# Oryza sativa OsJ_27736 – Histidine kinase/HSP90-like ATPase domain-containing protein [B9G1I1]

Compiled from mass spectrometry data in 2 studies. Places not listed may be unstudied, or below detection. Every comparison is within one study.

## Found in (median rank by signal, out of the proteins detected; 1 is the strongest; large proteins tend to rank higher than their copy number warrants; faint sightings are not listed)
* seed — no. 2000 of 6000 (1 study)
* leaf — no. 3600 of 9100 (2 studies, 3500 to 3700)

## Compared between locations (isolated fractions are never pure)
* seed vs leaf, in Oryza sativa: 2-fold higher (n=3)